# Neurospora crassa ssp-1 Peptidyl-prolyl cis-trans isomerase ssp-1

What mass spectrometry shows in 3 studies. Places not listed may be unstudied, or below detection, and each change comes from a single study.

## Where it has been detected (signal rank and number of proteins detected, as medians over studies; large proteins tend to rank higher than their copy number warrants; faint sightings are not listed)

  conidia | rank 780 of 3600 (1 study)
  mycelium | rank 1200 of 3600 (1 study)
  cultured cells | rank 1500 of 3200 (2 studies, 1300 to 1700)